== NP_001106151.1 – transketolase, Sus scrofa ==

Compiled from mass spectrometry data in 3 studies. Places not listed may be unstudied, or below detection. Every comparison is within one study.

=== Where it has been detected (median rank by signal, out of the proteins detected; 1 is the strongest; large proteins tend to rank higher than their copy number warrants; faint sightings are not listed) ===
  muscle satellite cells | no. 290 of 2700 (1 study)
  skeletal muscle | no. 600 of 1800 (2 studies, 440 to 760)
  heart | no. 860 of 1700 (1 study)

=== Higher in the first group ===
  skeletal muscle of domestic pigs; DMD exon 52 deletion vs wild type, younger than 1 week: 3.6× (n=4)